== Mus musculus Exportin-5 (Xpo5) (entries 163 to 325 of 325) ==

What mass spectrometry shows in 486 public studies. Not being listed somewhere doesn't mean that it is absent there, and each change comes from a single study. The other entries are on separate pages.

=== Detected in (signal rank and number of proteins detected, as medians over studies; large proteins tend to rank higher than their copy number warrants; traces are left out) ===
- Y1 cells — rank 1900 of 3400 (1 study)
- hepatocytes — rank 2800 of 7700 (2 studies, 1300 to 4400)
- cortex — rank 2400 of 5400 (2 studies, 2100 to 2700)
- nucleus accumbens — rank 2400 of 5400 (1 study)
- CGR8 cells — rank 2500 of 6000 (1 study)
- sperm — rank 2200 of 4600 (2 studies, 1700 to 2700)
- glomerulus — rank 2400 of 5100 (2 studies, 2000 to 2800)
- dorsal root ganglion — rank 3100 of 8800 (2 studies, 2300 to 3900)
- gastric epithelial cells — rank 2200 of 4400 (1 study)
- hypothalamus — rank 2600 of 6200 (6 studies, 2100 to 3200)
- hippocampus — rank 2500 of 5400 (22 studies, middle half 1900 to 3100)
- prefrontal cortex — rank 2600 of 5600 (4 studies, 1300 to 2900)
- marginal zone B cells — rank 2400 of 4900 (1 study)
- splenic marginal zone B cells — rank 2400 of 4900 (1 study)
- jejunum — rank 2500 of 5400 (3 studies, 1600 to 3400)
- oocytes — rank 2400 of 4700 (2 studies, 2200 to 2600)
- heart — rank 2700 of 5900 (7 studies, 620 to 3600)
- preosteoclasts — rank 2600 of 5600 (1 study)
- natural killer cells — rank 2400 of 4600 (2 studies, 2200 to 2600)
- 3T3-L1 adipocytes — rank 1900 of 3000 (1 study)
- peritoneal exudate cells — rank 2500 of 4700 (1 study)
- striatum — rank 2800 of 6100 (6 studies, 1700 to 4100)
- cerebral cortex — rank 3000 of 6600 (9 studies, middle half 2200 to 3600)
- small intestine epithelium — rank 2400 of 4200 (2 studies, 1900 to 2900)
- Paneth cells — rank 2500 of 4600 (1 study)
- hepatoma cells — rank 3400 of 8600 (1 study)
- stomach — rank 3300 of 7700 (3 studies, 3200 to 3400)
- left ventricle — rank 2600 of 5000 (2 studies, 2100 to 3200)
- lung — rank 3000 of 6500 (12 studies, middle half 2200 to 3200)
- peritoneal mast cells — rank 2600 of 4700 (1 study)
- ventral tegmental area — rank 2200 of 3200 (1 study)
- sciatic nerve — rank 3200 of 7100 (2 studies, 2800 to 3600)
- bone marrow monocytes — rank 2500 of 4100 (1 study)
- reprogrammed hepatocytes — rank 2400 of 3800 (1 study)
- small intestine — rank 3000 of 6000 (2 studies, 2600 to 3500)
- liver sinusoidal endothelial cells — rank 3200 of 6500 (1 study)
- bone marrow neutrophils — rank 2600 of 4200 (1 study)
- glomerular endothelial cells — rank 2500 of 4000 (1 study)
- brown adipose tissue — rank 2700 of 4700 (3 studies, 1700 to 4400)
- alveolar macrophages — rank 2500 of 4000 (1 study)
- pancreas — rank 3300 of 7000 (3 studies, 830 to 3900)
- heart left ventricle — rank 2900 of 5100 (2 studies, 2500 to 3300)
- C2C12 myotubes — rank 3000 of 5400 (2 studies, 2200 to 3700)
- Paneth cells (Mus musculus with Salmonella enterica) — rank 2800 of 4600 (1 study)
- liver — rank 3200 of 5900 (34 studies, middle half 2400 to 3700)
- intestine — rank 3700 of 8000 (1 study)
- cardiomyocytes — rank 3200 of 5800 (2 studies, 2600 to 3800)
- cerebellum — rank 3200 of 6000 (7 studies, 1300 to 4000)
- fetal liver HSPCs — rank 2600 of 3800 (1 study)
- calvarial osteoblasts — rank 3000 of 4800 (1 study)
- adipose tissue — rank 3400 of 6500 (1 study)
- spinal cord macrophages — rank 3900 of 8400 (1 study)
- skeletal muscle — rank 3800 of 7500 (2 studies, 3500 to 4000)
- kidney — rank 3500 of 6600 (13 studies, middle half 2400 to 3600)
- mast cells — rank 3600 of 6600 (1 study)
- brain endothelial cells — rank 3500 of 6400 (2 studies, 3500 to 3600)
- lung fibroblasts — rank 3800 of 7100 (1 study)
- large intestine — rank 3900 of 7300 (1 study)
- subcutaneous adipose tissue — rank 4300 of 8700 (1 study)
- thoracic aorta — rank 4100 of 7900 (1 study)
- visceral adipose tissue — rank 4300 of 8700 (1 study)
- microglia — rank 4000 of 7200 (4 studies, 1000 to 5900)
- mini-oocytes — rank 3700 of 6000 (1 study)
- bone marrow inflammatory monocytes — rank 3900 of 6700 (1 study)
- cultured microglia — rank 4300 of 7000 (1 study)
- intestinal epithelial cells — rank 4400 of 7300 (1 study)
- diaphragm — rank 4100 of 6100 (1 study)
- peritoneal macrophages — rank 4500 of 6800 (1 study)
- epididymal white adipose tissue — rank 4300 of 6200 (3 studies, 2500 to 4700)
- subcutaneous white adipose tissue — rank 4600 of 6900 (2 studies, 4000 to 5200)
- hippocampal graft (Homo sapiens with Mus musculus) — rank 4900 of 7600 (1 study)

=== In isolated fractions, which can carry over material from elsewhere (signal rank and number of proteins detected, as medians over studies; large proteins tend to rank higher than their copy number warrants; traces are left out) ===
- early differentiated embryonic stem cells, chromatin — rank 240 of 4200 (1 study)
- epiblast stem cells, chromatin — rank 240 of 4000 (1 study)
- embryonic stem cells, chromatin — rank 300 of 3500 (3 studies, 300 to 610)
- E0771 LM2 cells, plasma membrane — rank 470 of 3300 (1 study)
- brain, pericentric heterochromatin — rank 490 of 2800 (1 study)
- pancreas, soluble fraction — rank 600 of 4000 (1 study)
- neocortex, 80S ribosomes — rank 470 of 2200 (1 study)
- T-cell blasts, exosomes — rank 620 of 3500 (1 study)
- embryonic stem cells, nucleus — rank 710 of 4200 (1 study)
- mesothelial cells, cytosol — rank 780 of 4200 (1 study)
- hepatic stellate cells, cytosol — rank 730 of 3100 (1 study)
- C2C12 cells, cytoplasm — rank 1200 of 6900 (1 study)
- embryonic stem cells, cytosol — rank 810 of 3300 (1 study)
- primary myoblasts, cytoplasm — rank 890 of 3800 (1 study)
- bone marrow, cytoplasm — rank 1300 of 7300 (1 study)
- stem cells, chromatin — rank 1100 of 4600 (1 study)
- embryonic stem cells, mitotic chromosomes — rank 910 of 3100 (1 study)
- bone marrow, membranes — rank 1700 of 8900 (1 study)
- cerebral cortex, cytosol — rank 2200 of 8200 (1 study)
- hippocampus, cytosol — rank 2200 of 7800 (1 study)
- cerebral cortex, synaptoneurosomes — rank 2500 of 8600 (1 study)

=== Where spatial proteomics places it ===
- cytoplasm — liver

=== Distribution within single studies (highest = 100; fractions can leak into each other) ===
- blastocyst 100, morula 61, 8-cell embryo 56, MII oocytes 47, down to 4-cell embryo 41
- BV-2 cells 100, microglia 38, cultured microglia 33
- bone marrow 100, spleen 98, brain 63, small intestine 61, down to liver 19
- dorsal root ganglion 100, paw skin 70, dorsal spinal cord 35, sciatic nerve 20
- fractions of neural stem cells: cytosol 100, whole 59, nucleus 13
- fractions of 4T1 cells: blebbisomes 100, small extracellular vesicles 80, large extracellular vesicles 77, motile vesicles 24, down to 2800 g pellet 24

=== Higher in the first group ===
- LPS + IL-4 stimulation vs naive [primary B cells from mouse lymph nodes, activated in culture]: 1.8x (n=3)
- activated vs naive [primary B cells from mouse lymph nodes]: 1.9x (n=3)
- LPS and IL-4 (24 h) vs naive [CD19+ B cells sorted from lymph nodes of adult C57BL/6 mice]: 1.6x (n=3)
- TLR9 ligand added vs none, in wild-type B cells stimulated with anti-IgM and anti-CD40 [splenic CD23+ B cells from mice, purified and stimulated in vitro]: 1.3x (n=4)
- anti-CD40 + IL-4 (40 h) vs naive [B cells purified from lymph nodes of adult C57BL/6 mice]: 1.6x (n=3)
- anti-IgM (40 h) vs naive [B cells purified from lymph nodes of adult C57BL/6 mice]: 1.9x (n=3)
- anti-IgM + anti-CD40 (40 h) vs naive [B cells purified from lymph nodes of adult C57BL/6 mice]: 2.2x (n=3)
- anti-IgM + anti-CD40 + IL-4 (40 h) vs naive [B cells purified from lymph nodes of adult C57BL/6 mice]: 2x (n=3)
- anti-IgM + IL-4 (40 h) vs naive [B cells purified from lymph nodes of adult C57BL/6 mice]: 1.7x (n=3)
- blastocyst vs full-grown oocyte [blastocysts from C57BL/6J female x PWK/PhJ male mice, cultured in vitro from 8-cell embryos vs full-grown oocytes of C57BL/6J female mice]: 2.9x (n=2)
- diet-induced obesity (high-fat diet) vs normal chow control [brown adipose tissue of adult male C57BL/6J mice]: 2.7x (n=6)
- CD3/CD28 stimulation for 48 h vs not stimulated, Foxk1 knockout [CD8+ T cells from wild-type mice]: 1.9x (n=4)
- day 3 vs day 0 of reprogramming, CYLD-deficient [mouse embryonic fibroblasts and early iPSC colonies during reprogramming with Yamanaka factors]: 2.7x (n=3)
- 72 h vs 0 h [mouse embryonic stem cell-derived gastruloids]: 1.7x (n=3)
- 96 h vs 0 h [mouse embryonic stem cell-derived gastruloids]: 1.6x (n=3)
- 120 h vs 0 h [mouse embryonic stem cell-derived gastruloids]: 1.5x (n=3)
- CCl4 vs olive oil control [liver of male C57BL/6 mice]: 1.3x (n=3)
- 24 h activation with anti-CD3/CD28 vs resting, young mice [naive CD4+ T cells purified from spleens of mice]: 2.3x (n=3)
- valinomycin with oleic acid vs valinomycin alone [mouse NIH-3T3 fibroblasts]: 2.1x (n=3)
- activated (CD11a-positive) vs control (CD11a-negative) CD4+ T cells, in P2rx7 knockout mice [flow-sorted splenic CD4+ T cells from Plasmodium chabaudi-infected mice at day 6 of infection]: 1.6x (n=3)

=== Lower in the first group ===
- rapamycin vs no rapamycin, both with anti-IgM + anti-CD40 + IL-4 [primary B cells from mouse lymph nodes, activated in culture]: 1.6x (n=3)
- quizartinib (24 h) vs untreated [mouse Ba/F3 cells expressing FLT3-ITD with the insertion in the juxtamembrane domain]: 1.5x (n=4)
- DSS colitis day 80 vs healthy [decellularized extracellular matrix of colon from mice]: 1.9x (n=5)
- C. rodentium-attached vs non-attached cells, wild-type infection at 6 dpi [EpCAM+ colonic epithelial cells sorted from distal colon of C57BL/6 mice]: 1.4x (n=3)
- 6-AN/Cys@ZIF-8 (24 h) vs untreated [mouse Hepa1-6 hepatoma cells]: 2.3x (n=4)
- day 4 neutrophils vs day 0 progenitors, control cells [neutrophils differentiated from mouse Hoxb8 cells for 4 days vs mouse Hoxb8 cell-derived progenitors, before differentiation]: 2.2x (n=3)
- differentiated enterocyte-like state (Wnt inhibition with IWP-2) vs crypt-like state (Wnt stimulation with CHIR99021) [mini-gut organoids grown from mouse Lgr5+ intestinal stem cells in Matrigel]: 2.6x (n=3)
- differentiated (Wnt inhibition, IWP-2) vs crypt-like (Wnt stimulation, CHIR99021) [mini-gut organoids grown in Matrigel from mouse Lgr5+ intestinal stem cells]: 2.5x (n=3)
- 4 weeks vs 1 week of age [kidney of C57BL/6J mice]: 2.2x (n=10)
- postnatal day 1 vs embryonic day 15.5, wild type [whole lenses of postnatal day 1 C57BL/6J mice vs whole lenses of embryonic day 15.5 C57BL/6J mice]: 1.3x (n=3)
- AML1-ETO-driven vs MLL-AF9-driven leukemia [leukemia stem cell-enriched GFP+Kit+ bone marrow cells from mice transplanted with LSK cells transduced with an oncogene]: 1.8x (n=4)
- IL-4 vs untreated [cultured primary mouse mast cells]: 1.8x (n=4)
- IgE and IL-4 vs untreated [cultured primary mouse mast cells]: 1.9x (n=4)
- IL-4 and IL-33 vs untreated [cultured primary mouse mast cells]: 1.7x (n=4)
- IgE, IL-4 and IL-33 vs untreated [cultured primary mouse mast cells]: 1.5x (n=4)
- osmotic stress (sucrose 450 mosm/L, 24 h) vs control medium, both mock transfected [mouse embryonic fibroblast (MEF) cells]: 1.7x (n=5)
- 4F mini-oocytes (day 21) vs in vivo fully grown oocytes [oocyte-like cells (mini-oocytes) induced in culture from mouse embryonic stem cells vs fully grown oocytes collected from ovaries of mice]: 3.4x (n=3)
- 8F mini-oocytes (day 21) vs in vivo fully grown oocytes [oocyte-like cells (mini-oocytes) induced in culture from mouse embryonic stem cells vs fully grown oocytes collected from ovaries of mice]: 2.3x (n=3)
- valinomycin vs vehicle [mouse NIH-3T3 fibroblasts]: 1.7x (n=3)
- increased flexion loading (Ca3-6) vs normal loading (Ca6-9), in Sdc4 knockout mice [nucleus pulposus tissue from caudal intervertebral discs of mice]: 3.7x (n=3)

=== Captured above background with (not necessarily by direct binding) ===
- anti-Gαo immunoprecipitate (GDP-treated lysate) vs control IgG immunoprecipitate [immunoprecipitates from adult mouse brain lysates]: 9.5x (n=3)
- CD5-OST pull-down vs wild-type control pull-down, anti-CD3 and anti-CD4 stimulation for 30 s [Strep-Tactin pull-downs from short-term expanded primary CD4+ T cells of mice]: quantified only in CD5 30 s (n=3)
- CD5-OST pull-down vs wild-type control pull-down, anti-CD3 and anti-CD4 stimulation for 120 s [Strep-Tactin pull-downs from short-term expanded primary CD4+ T cells of mice]: quantified only in CD5 120 s (n=3)
- CD5-OST pull-down vs wild-type control pull-down, anti-CD3 and anti-CD4 stimulation for 300 s [Strep-Tactin pull-downs from short-term expanded primary CD4+ T cells of mice]: quantified only in CD5 300 s (n=3)
- EdU pulse-chase (2 h) vs DMSO control with 2 h chase [streptavidin pull-downs of EdU-labelled DNA-bound proteins from murine polyomavirus-infected C57 mouse embryonic fibroblasts]: 13x (n=5)
- TET1 pull-down from wild-type cells vs Tet1 knockout cells [anti-TET1 ChIP-MS pull-downs from mouse embryonic stem cells grown in serum plus LIF]: 2.8x (n=3)
- anti-α1 IP vs anti-Gria2/3 control IP [immunoprecipitates from mouse hippocampus extract]: 3.9x (n=4)
- BirA*-p130Cas proximity labelling vs BirA* alone [streptavidin pull-downs of biotinylated proteins from mouse im-PSC-C2 pancreatic fibroblasts]: 2.9x (n=3)
- anti-α1 IP vs anti-Gria2/3 control IP [immunoprecipitates from mouse olfactory bulb extract]: 3.9x (n=4)
- 3XFLAG-TAZ pull-down vs 3XFLAG-Ruby pull-down [anti-FLAG pull-downs from conditionally immortalized mouse podocytes (hsMPs) expressing 3XFLAG-tagged protein]: quantified only in TAZ bait (n=5)

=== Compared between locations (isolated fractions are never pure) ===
- MoVes vs small EVs [extracellular vesicles from mouse 4T1 breast cancer cells]: 2.8x lower (n=3)
- MoVes vs large EVs [extracellular vesicles from mouse 4T1 breast cancer cells]: 3.6x lower (n=3)
- dentate gyrus granule cells vs CA pyramidal cells [Mus musculus]: 2.9x higher (n=2)
- dorsal spinal cord vs dorsal root ganglia [Mus musculus]: 2.7x lower (n=6)
- nuclear extract vs cytosolic fraction [fractions of E14 mouse embryonic stem cells]: 8.4x lower (n=2)
- kidney vs brain [Mus musculus]: 1.5x lower (n=2)
- kidney vs liver, ZT10 [Mus musculus nuclear extract]: 2.2x higher (n=3)
- liver vs brain [Mus musculus]: 1.6x lower (n=2)
- mesangial cells vs endothelial cells [Mus musculus]: 1.6x lower (n=5)
- nucleus vs whole cell input [mouse neural stem cells]: 4.5x lower (n=4)
- nucleus vs cytosol [mouse neural stem cells]: 7.8x lower (n=4)
- outer nuclear layer vs photoreceptor segments, in control mice [Mus musculus]: 2.8x higher (n=6)
- exosomes vs parental cell lysate [Mus musculus T-cell blasts]: 24x lower (n=3)
- TIS vs parental cell lysate [Mus musculus T-cell blasts]: 5.2x lower (n=3)